== Plasmodium falciparum ALBA4 (DNA/RNA-binding protein ALBA4) ==

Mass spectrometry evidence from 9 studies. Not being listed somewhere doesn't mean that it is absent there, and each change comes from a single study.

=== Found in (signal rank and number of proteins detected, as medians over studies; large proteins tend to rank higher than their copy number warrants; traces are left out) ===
• cultured cells	#59 of 3500 (3 studies, 40 to 86)
• ookinetes	#46 of 1400 (1 study)
• gametocytes	#82 of 3300 (2 studies, 40 to 120)
• asexual blood stage (Plasmodium falciparum with Homo sapiens)	#120 of 5900 (1 study)
• stage V gametocytes	#140 of 2300 (1 study)

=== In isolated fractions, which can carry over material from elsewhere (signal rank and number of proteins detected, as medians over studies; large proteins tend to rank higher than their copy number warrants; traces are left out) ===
• gametocytes, 45-60% sucrose fraction	#62 of 1700 (1 study)
• gametocytes, 25-35% sucrose fraction	#91 of 1600 (1 study)
• gametocytes, 35-45% sucrose fraction	#99 of 1700 (1 study)

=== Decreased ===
• GD1 knockout vs wild type, day 5 — Plasmodium falciparum gametocytes in cultured human red blood cells — 1.7x (n=5)

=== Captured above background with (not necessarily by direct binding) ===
• probe 1591 pull-down vs DMSO control — probe pull-downs from saponin-freed Plasmodium falciparum 3D7 blood-stage parasites — quantified only in probe 1591 (n=3)